SAG1 (Alpha-agglutinin) in Saccharomyces cerevisiae [P20840]

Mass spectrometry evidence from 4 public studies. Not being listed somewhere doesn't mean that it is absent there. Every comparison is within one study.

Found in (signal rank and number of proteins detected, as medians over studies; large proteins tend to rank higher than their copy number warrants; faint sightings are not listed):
colonies — rank 1000 of 2500 (1 study)

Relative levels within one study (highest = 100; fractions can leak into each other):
fractions of cultured cells: 50 kDa filter retentate 100, 100 kDa filter retentate 14, 30 kDa filter retentate 3

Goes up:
Hsf1 depletion with Msn2/Msn4 deletion vs wild type, at 42 °C for 60 min [Saccharomyces cerevisiae cells]: 2.2x (n=3)
desiccated and rehydrated soluble fraction vs total lysate [clarified lysate of Saccharomyces cerevisiae BY4742 cells from log-phase culture]: 2.2x (n=3)

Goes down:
whi2 deletion vs wild type [Saccharomyces cerevisiae P1 strain colonies grown 4 days on GMA medium]: 2.4x (n=3)
psr1 psr2 double deletion vs wild type [Saccharomyces cerevisiae P1 strain colonies grown 4 days on GMA medium]: 2.9x (n=3)